Title: Homo sapiens Voltage-gated delayed rectifier potassium channel KCNH1 (KCNH1)

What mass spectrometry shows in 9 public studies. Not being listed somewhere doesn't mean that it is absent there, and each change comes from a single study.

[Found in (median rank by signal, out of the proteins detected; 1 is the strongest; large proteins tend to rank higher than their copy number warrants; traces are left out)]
prefrontal cortex  #3300 of 8500 (1 study)
white matter  #3400 of 6900 (1 study)
substantia nigra  #3400 of 5000 (2 studies, 3300 to 3500)
D283 Med cells  #5900 of 9600 (1 study)
SH-SY5Y cells  #6200 of 9400 (1 study)

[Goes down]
C9ORF72 frontotemporal dementia vs control [synaptosomes from postmortem human frontal cortex]: 1.5x (n=10)
day 8 vs day 0 of neuronal induction, 2D culture [human ReNcell neural stem cells differentiated into neurons]: 1.6x (n=2)
day 18 vs day 0 of neuronal induction, 2D culture [human ReNcell neural stem cells differentiated into neurons]: 2.1x (n=2)
day 8 vs day 0 of neuronal induction, 3D culture [human ReNcell neural stem cells differentiated into neurons]: 2.1x (n=2)
day 18 vs day 0 of neuronal induction, 3D culture [human ReNcell neural stem cells differentiated into neurons]: 3.1x (n=2)

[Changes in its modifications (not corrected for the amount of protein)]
S858 phosphorylation (O95259): 10% serum (10 min) vs untreated [human ML-1 cells]: 2.9x lower (n=4)